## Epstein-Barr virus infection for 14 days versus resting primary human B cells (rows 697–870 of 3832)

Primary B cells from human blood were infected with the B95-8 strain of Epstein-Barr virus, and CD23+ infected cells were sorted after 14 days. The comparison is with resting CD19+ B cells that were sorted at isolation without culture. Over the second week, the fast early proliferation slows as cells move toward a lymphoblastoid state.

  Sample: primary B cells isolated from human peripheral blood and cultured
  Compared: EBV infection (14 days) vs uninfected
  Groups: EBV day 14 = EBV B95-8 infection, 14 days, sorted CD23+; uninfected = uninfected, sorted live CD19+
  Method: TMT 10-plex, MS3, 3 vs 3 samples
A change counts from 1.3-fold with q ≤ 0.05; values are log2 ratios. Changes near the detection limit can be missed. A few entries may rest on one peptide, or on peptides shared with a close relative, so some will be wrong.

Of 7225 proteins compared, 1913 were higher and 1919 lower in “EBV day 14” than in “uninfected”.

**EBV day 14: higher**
Kunitz-type protease inhibitor 1 (SPINT1) [O43278]: +2.0, 3/3 agree, q=0.0009; Transient receptor potential cation channel subfamily M member 2 (TRPM2) [O94759]: +2.0, 2/2 agree, q=0.02; Growth arrest-specific protein 7 (GAS7) [O60861]: +2.0, 3/3 agree, q=0.003; Protein transport protein Sec24D (SEC24D) [O94855]: +2.0, 3/3 agree, q=0.0003; Intercellular adhesion molecule 1 (ICAM1) [P05362]: +2.0, 3/3 agree, q=0.0004; E3 ubiquitin-protein ligase SH3RF1 (SH3RF1) [Q7Z6J0]: +2.0, 2/2 agree, q=0.004; Proto-oncogene tyrosine-protein kinase Src (SRC) [P12931]: +2.0, 3/3 agree, q=0.0006; DNA helicase B (HELB) [Q8NG08]: +2.0, 3/3 agree, q=0.0006; Cell death regulator Aven (AVEN) [Q9NQS1]: +2.0, 3/3 agree, q=0.0005; Biliverdin reductase A (BLVRA) [P53004]: +2.0, 3/3 agree, q=0.0005; Catenin alpha-1 (CTNNA1) [P35221]: +1.9, 3/3 agree, q=0.0009; Integrin alpha-V (ITGAV) [P06756]: +1.9, 3/3 agree, q=0.0006.
NHL repeat-containing protein 3 (NHLRC3) [Q5JS37]: +1.9, 2/2 agree, q=0.006; Thioredoxin domain-containing protein 5 (TXNDC5) [Q8NBS9]: +1.9, 3/3 agree, q=0.008; Kinetochore-associated protein 1 (KNTC1) [P50748]: +1.9, 3/3 agree, q=0.002; Mitochondrial import receptor subunit TOM7 homolog (TOMM7) [Q9P0U1]: +1.9, 3/3 agree, q=0.007; Syntaxin-binding protein 4 (STXBP4) [Q6ZWJ1]: +1.9, 3/3 agree, q=0.002; Focadhesin (FOCAD) [Q5VW36]: +1.9, 3/3 agree, q=0.0002; Cartilage-associated protein (CRTAP) [O75718]: +1.9, 3/3 agree, q=0.0006; Cytoskeleton-associated protein 2 (CKAP2) [Q8WWK9]: +1.9, 3/3 agree, q=0.002; Low affinity immunoglobulin epsilon Fc receptor (FCER2) [P06734]: +1.9, 3/3 agree, q=0.005; Centromere-associated protein E (CENPE) [Q02224]: +1.9, 3/3 agree, q=0.001; Clusterin-associated protein 1 (CLUAP1) [Q96AJ1]: +1.9, 2/2 agree, q=0.01; Transcription factor HES-1 (HES1) [Q14469]: +1.9, 2/2 agree, q=0.01.
Cytosol aminopeptidase (LAP3) [P28838]: +1.9, 3/3 agree, q=0.0002; Inositol monophosphatase 2 (IMPA2) [O14732]: +1.9, 3/3 agree, q=0.005; Transcription cofactor vestigial-like protein 4 (VGLL4) [Q14135]: +1.9, 3/3 agree, q=0.0007; DNA primase large subunit (PRIM2) [P49643]: +1.9, 3/3 agree, q=0.003; Dual specificity protein phosphatase 7 (DUSP7) [Q16829]: +1.9, 2/2 agree, q=0.01; Protein Spindly (SPDL1) [Q96EA4]: +1.9, 3/3 agree, q=0.002; Mitochondrial enolase superfamily member 1 (ENOSF1) [Q7L5Y1]: +1.9, 3/3 agree, q=0.0007; Histone-lysine N-methyltransferase NSD2 (NSD2) [O96028]: +1.9, 3/3 agree, q=0.0002; Calcineurin B homologous protein 3 (TESC) [Q96BS2]: +1.9, 2/2 agree, q=0.01; Thioredoxin (TXN) [P10599]: +1.9, 3/3 agree, q=0.0002; Transcription elongation factor A protein-like 8 (TCEAL8) [Q8IYN2]: +1.9, 2/2 agree, q=0.02; Fatty acid-binding protein 5 (FABP5) [Q01469]: +1.9, 3/3 agree, q=0.0004.
BAG family molecular chaperone regulator 2 (BAG2) [O95816]: +1.9, 3/3 agree, q=0.0007; Histone-lysine N-methyltransferase SUV39H2 (SUV39H2) [Q9H5I1]: +1.9, 3/3 agree, q=0.002; Ataxin-1 (ATXN1) [P54253]: +1.8, 3/3 agree, q=0.004; Melanoregulin (MREG) [Q8N565]: +1.8, 2/2 agree, q=0.005; Interferon-induced, double-stranded RNA-activated protein kinase (EIF2AK2) [P19525]: +1.8, 3/3 agree, q=0.0004; LisH domain-containing protein ARMC9 (ARMC9) [Q7Z3E5]: +1.8, 2/2 agree, q=0.01; Single-stranded DNA-binding protein 4 (SSBP4) [Q9BWG4]: +1.8, 3/3 agree, q=0.001; Signal transducer and activator of transcription 1-alpha/beta (STAT1) [P42224]: +1.8, 3/3 agree, q=0.0004; All-trans-retinol 13,14-reductase (RETSAT) [Q6NUM9]: +1.8, 3/3 agree, q=0.0004; Deoxyhypusine hydroxylase (DOHH) [Q9BU89]: +1.8, 2/2 agree, q=0.006; Protein DBF4 homolog A (DBF4) [Q9UBU7]: +1.8, 2/2 agree, q=0.02; Methionine synthase reductase (MTRR) [Q9UBK8]: +1.8, 3/3 agree, q=0.002.
tRNA wybutosine-synthesizing protein 4 (LCMT2) [O60294]: +1.8, 3/3 agree, q=0.001; Neurogranin (NRGN) [Q92686]: +1.8, 3/3 agree, q=0.01; Oxidized purine nucleoside triphosphate hydrolase (NUDT1) [P36639]: +1.8, 3/3 agree, q=0.0009; CTP synthase 1 (CTPS1) [P17812]: +1.8, 3/3 agree, q=0.0003; Beta-arrestin-1 (ARRB1) [P49407]: +1.8, 3/3 agree, q=0.002; tRNA N(3)-cytidine methyltransferase METTL2B (METTL2B) [Q6P1Q9]: +1.8, 3/3 agree, q=0.005; NCK-interacting protein with SH3 domain (NCKIPSD) [Q9NZQ3]: +1.8, 2/2 agree, q=0.02; Protein ARV1 (ARV1) [Q9H2C2]: +1.8, 3/3 agree, q=0.002; Sialate O-acetylesterase (SIAE) [Q9HAT2]: +1.8, 3/3 agree, q=0.004; Tumor necrosis factor alpha-induced protein 2 (TNFAIP2) [Q03169]: +1.8, 2/2 agree, q=0.02; Fanconi anemia group D2 protein (FANCD2) [Q9BXW9]: +1.8, 3/3 agree, q=0.0004; DNA polymerase alpha catalytic subunit (POLA1) [P09884]: +1.8, 3/3 agree, q=0.0008.
Large neutral amino acids transporter small subunit 1 (SLC7A5) [Q01650]: +1.8, 3/3 agree, q=0.02; Serine protease FAM111B (FAM111B) [Q6SJ93]: +1.8, 3/3 agree, q=0.001; Multiple inositol polyphosphate phosphatase 1 (MINPP1) [Q9UNW1]: +1.8, 3/3 agree, q=0.002; Reticulocalbin-1 (RCN1) [Q15293]: +1.8, 3/3 agree, q=0.0003; BH3-interacting domain death agonist (BID) [P55957]: +1.8, 3/3 agree, q=0.0007; Junctional adhesion molecule A (F11R) [Q9Y624]: +1.8, 3/3 agree, q=0.0002; Girdin (CCDC88A) [Q3V6T2]: +1.8, 3/3 agree, q=0.0002; Adenosine deaminase (ADA) [P00813]: +1.8, 3/3 agree, q=0.0003; DNA primase small subunit (PRIM1) [P49642]: +1.8, 3/3 agree, q=0.0004; NAD-capped RNA hydrolase NUDT12 (NUDT12) [Q9BQG2]: +1.8, 3/3 agree, q=0.001; High mobility group protein B3 (HMGB3) [O15347]: +1.8, 3/3 agree, q=0.009; Gephyrin (GPHN) [Q9NQX3]: +1.8, 3/3 agree, q=0.0003.
Reticulon-3 (RTN3) [O95197]: +1.8, 3/3 agree, q=0.004; Ubiquinol-cytochrome c reductase complex assembly factor 6 (UQCC6) [Q69YU5]: +1.8, 2/2 agree, q=0.004; 2'-5'-oligoadenylate synthase 2 (OAS2) [P29728]: +1.8, 3/3 agree, q=0.0002; Mid1-interacting protein 1 (MID1IP1) [Q9NPA3]: +1.8, 2/2 agree, q=0.01; Drebrin (DBN1) [Q16643]: +1.8, 3/3 agree, q=0.006; Methylcytosine dioxygenase TET2 (TET2) [Q6N021]: +1.8, 3/3 agree, q=0.007; Transmembrane protein 135 (TMEM135) [Q86UB9]: +1.8, 2/2 agree, q=0.003; Delta(24)-sterol reductase (DHCR24) [Q15392]: +1.8, 3/3 agree, q=0.004; Centromere protein P (CENPP) [Q6IPU0]: +1.8, 2/2 agree, q=0.01; Serine/threonine-protein kinase haspin (HASPIN) [Q8TF76]: +1.8, 3/3 agree, q=0.002; dTDP-D-glucose 4,6-dehydratase (TGDS) [O95455]: +1.8, 3/3 agree, q=0.01; Ras-related protein Rab-20 (RAB20) [Q9NX57]: +1.8, 2/2 agree, q=0.004.
Basigin (BSG) [P35613]: +1.8, 3/3 agree, q=0.004; N-acyl-aromatic-L-amino acid amidohydrolase (carboxylate-forming) (ACY3) [Q96HD9]: +1.8, 3/3 agree, q=0.01; Methylcytosine dioxygenase TET3 (TET3) [O43151]: +1.8, 3/3 agree, q=0.003.

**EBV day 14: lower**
Runt-related transcription factor 1 (RUNX1) [Q01196]: -1.5, 3/3 agree, q=0.002; FYVE, RhoGEF and PH domain-containing protein 3 (FGD3) [Q5JSP0]: -1.5, 3/3 agree, q=0.0002; Lysosomal-trafficking regulator (LYST) [Q99698]: -1.5, 3/3 agree, q=0.005; Ankyrin repeat domain-containing protein 12 (ANKRD12) [Q6UB98]: -1.5, 3/3 agree, q=0.0003; Glutathione S-transferase 3, mitochondrial (MGST3) [O14880]: -1.5, 2/2 agree, q=0.003; Histone acetyltransferase KAT5 (KAT5) [Q92993]: -1.5, 2/2 agree, q=0.01; Lysine-rich coiled-coil protein 1 (KRCC1) [Q9NPI7]: -1.5, 2/2 agree, q=0.02; Synaptotagmin-like protein 1 (SYTL1) [Q8IYJ3]: -1.5, 3/3 agree, q=0.001; F-BAR domain only protein 1 (FCHO1) [O14526]: -1.5, 3/3 agree, q=0.0003; Leucine zipper transcription factor-like protein 1 (LZTFL1) [Q9NQ48]: -1.5, 3/3 agree, q=0.002; Run domain Beclin-1-interacting and cysteine-rich domain-containing protein (RUBCN) [Q92622]: -1.5, 3/3 agree, q=0.0006; Endonuclease III-like protein 1 (NTHL1) [P78549]: -1.5, 2/2 agree, q=0.004; Rho GTPase-activating protein 45 (ARHGAP45) [Q92619]: -1.5, 3/3 agree, q=0.0002; Heme-binding protein 1 (HEBP1) [Q9NRV9]: -1.5, 3/3 agree, q=0.002; Bcl-2-modifying factor (BMF) [Q96LC9]: -1.5, 2/2 agree, q=0.02; NADH dehydrogenase [ubiquinone] 1 beta subcomplex subunit 2, mitochondrial (NDUFB2) [O95178]: -1.5, 2/2 agree, q=0.01; PHD finger protein 20 (PHF20) [Q9BVI0]: -1.5, 3/3 agree, q=0.0004; Serine-protein kinase ATM (ATM) [Q13315]: -1.5, 3/3 agree, q=0.0004; Testin (TES) [Q9UGI8]: -1.5, 3/3 agree, q=0.0002; Echinoderm microtubule-associated protein-like 3 (EML3) [Q32P44]: -1.5, 3/3 agree, q=0.0004; Retroelement silencing factor 1 (RESF1) [Q9HCM1]: -1.5, 3/3 agree, q=0.001; Complement decay-accelerating factor (CD55) [P08174]: -1.5, 3/3 agree, q=0.0007; GTP-binding protein Rit1 (RIT1) [Q92963]: -1.5, 2/2 agree, q=0.004; Protein FAM98C (FAM98C) [Q17RN3]: -1.5, 3/3 agree, q=0.002; Dynein light chain Tctex-type 3 (DYNLT3) [P51808]: -1.5, 3/3 agree, q=0.003; Myotubularin-related protein 10 (MTMR10) [Q9NXD2]: -1.5, 3/3 agree, q=0.002; Major centromere autoantigen B (CENPB) [P07199]: -1.5, 3/3 agree, q=0.0005; Lethal(2) giant larvae protein homolog 1 (LLGL1) [Q15334]: -1.5, 3/3 agree, q=0.003; Inactive hydroxysteroid dehydrogenase-like protein 1 (HSDL1) [Q3SXM5]: -1.5, 3/3 agree, q=0.003.
Diacylglycerol kinase alpha (DGKA) [P23743]: -1.5, 3/3 agree, q=0.0005; F-box/LRR-repeat protein 20 (FBXL20) [Q96IG2]: -1.5, 3/3 agree, q=0.005; Transcription factor Sp3 (SP3) [Q02447]: -1.5, 3/3 agree, q=0.0002; Choline/ethanolamine kinase (CHKB) [Q9Y259]: -1.5, 3/3 agree, q=0.0005; Major prion protein (PRNP) [P04156]: -1.5, 3/3 agree, q=0.002; DCC-interacting protein 13-alpha (APPL1) [Q9UKG1]: -1.5, 3/3 agree, q=0.0002; Rab GDP dissociation inhibitor alpha (GDI1) [P31150]: -1.5, 3/3 agree, q=0.0002; Sp110 nuclear body protein (SP110) [Q9HB58]: -1.5, 3/3 agree, q=0.0003; ADP-dependent glucokinase (ADPGK) [Q9BRR6]: -1.5, 3/3 agree, q=0.009; Pleckstrin homology domain-containing family O member 1 (PLEKHO1) [Q53GL0]: -1.5, 3/3 agree, q=0.0004; Phospholipid hydroperoxide glutathione peroxidase GPX4 (GPX4) [P36969]: -1.5, 3/3 agree, q=0.0005; Cytokine-like nuclear factor N-PAC (GLYR1) [Q49A26]: -1.5, 3/3 agree, q=0.0006; Glutamine amidotransferase-like class 1 domain-containing protein 3, mitochondrial (GATD3) [P0DPI2]: -1.5, 3/3 agree, q=0.0002; Zinc finger protein 414 (ZNF414) [Q96IQ9]: -1.5, 3/3 agree, q=0.0007; Sarcoplasmic/endoplasmic reticulum calcium ATPase 3 (ATP2A3) [Q93084]: -1.5, 3/3 agree, q=0.0005; Superoxide dismutase [Mn], mitochondrial (SOD2) [P04179]: -1.5, 3/3 agree, q=0.002; PWWP domain-containing protein 2B (PWWP2B) [Q6NUJ5]: -1.5, 3/3 agree, q=0.003; Coiled-coil domain-containing protein 91 (CCDC91) [Q7Z6B0]: -1.5, 3/3 agree, q=0.0004; Acylphosphatase-2 (ACYP2) [P14621]: -1.5, 3/3 agree, q=0.003; Putative protein-lysine deacylase ABHD14B (ABHD14B) [Q96IU4]: -1.5, 3/3 agree, q=0.0007; Nuclear factor of activated T-cells, cytoplasmic 2 (NFATC2) [Q13469]: -1.5, 3/3 agree, q=0.0003; Glutathione reductase, mitochondrial (GSR) [P00390]: -1.5, 3/3 agree, q=0.0002; Zinc finger protein 740 (ZNF740) [Q8NDX6]: -1.4, 3/3 agree, q=0.002; Ubiquitin-like domain-containing CTD phosphatase 1 (UBLCP1) [Q8WVY7]: -1.4, 3/3 agree, q=0.0004; Transcription elongation factor 1 homolog (ELOF1) [P60002]: -1.4, 2/2 agree, q=0.01; Protein NipSnap homolog 3B (NIPSNAP3B) [Q9BS92]: -1.4, 3/3 agree, q=0.003; Optic atrophy 3 protein (OPA3) [Q9H6K4]: -1.4, 3/3 agree, q=0.004; Kinetochore-associated protein DSN1 homolog (DSN1) [Q9H410]: -1.4, 3/3 agree, q=0.0002; Ligand-dependent corepressor (LCOR) [Q96JN0]: -1.4, 3/3 agree, q=0.0006.
Myotubularin (MTM1) [Q13496]: -1.4, 3/3 agree, q=0.001; [Pyruvate dehydrogenase (acetyl-transferring)] kinase isozyme 2, mitochondrial (PDK2) [Q15119]: -1.4, 2/2 agree, q=0.007; Coronin-1A (CORO1A) [P31146]: -1.4, 3/3 agree, q=0.0002; Exopolyphosphatase PRUNE1 (PRUNE1) [Q86TP1]: -1.4, 2/2 agree, q=0.004; Phosphatidylinositol 3,4,5-trisphosphate 5-phosphatase 1 (INPP5D) [Q92835]: -1.4, 3/3 agree, q=0.0002; Uncharacterized protein C2orf42 (C2orf42) [Q9NWW7]: -1.4, 2/2 agree, q=0.006; Breast cancer metastasis-suppressor 1 (BRMS1) [Q9HCU9]: -1.4, 3/3 agree, q=0.002; Non-structural maintenance of chromosomes element 4 homolog A (NSMCE4A) [Q9NXX6]: -1.4, 3/3 agree, q=0.0005; Biogenesis of lysosome-related organelles complex 1 subunit 6 (BLOC1S6) [Q9UL45]: -1.4, 3/3 agree, q=0.0005; H(+)/Cl(-) exchange transporter 7 (CLCN7) [P51798]: -1.4, 3/3 agree, q=0.0007; Ester hydrolase C11orf54 (C11orf54) [Q9H0W9]: -1.4, 2/2 agree, q=0.004; SUMO-conjugating enzyme UBC9 (UBE2I) [P63279]: -1.4, 3/3 agree, q=0.0004; Sorting nexin-2 (SNX2) [O60749]: -1.4, 3/3 agree, q=0.0003; Zinc finger protein 787 (ZNF787) [Q6DD87]: -1.4, 3/3 agree, q=0.0004; Stromal membrane-associated protein 2 (SMAP2) [Q8WU79]: -1.4, 3/3 agree, q=0.0003; Interferon regulatory factor 3 (IRF3) [Q14653]: -1.4, 3/3 agree, q=0.04; Cilia- and flagella-associated protein 20 (CFAP20) [Q9Y6A4]: -1.4, 3/3 agree, q=0.002; Centrobin (CNTROB) [Q8N137]: -1.4, 3/3 agree, q=0.0009; Peroxisomal trans-2-enoyl-CoA reductase (PECR) [Q9BY49]: -1.4, 3/3 agree, q=0.0005; Protein Mdm4 (MDM4) [O15151]: -1.4, 3/3 agree, q=0.003; Growth factor receptor-bound protein 2 (GRB2) [P62993]: -1.4, 3/3 agree, q=0.0003; Inactive histone-lysine N-methyltransferase 2E (KMT2E) [Q8IZD2]: -1.4, 3/3 agree, q=0.0004; Purine nucleoside phosphorylase (PNP) [P00491]: -1.4, 3/3 agree, q=0.0004; Torsin-1A-interacting protein 1 (TOR1AIP1) [Q5JTV8]: -1.4, 3/3 agree, q=0.0002; Non-histone chromosomal protein HMG-17 (HMGN2) [P05204]: -1.4, 3/3 agree, q=0.004; Profilin-2 (PFN2) [P35080]: -1.4, 2/2 agree, q=0.02; Citramalyl-CoA lyase, mitochondrial (CLYBL) [Q8N0X4]: -1.4, 3/3 agree, q=0.0007; Cohesin subunit SA-1 (STAG1) [Q8WVM7]: -1.4, 3/3 agree, q=0.0003; Interferon regulatory factor 2-binding protein 1 (IRF2BP1) [Q8IU81]: -1.4, 3/3 agree, q=0.0008.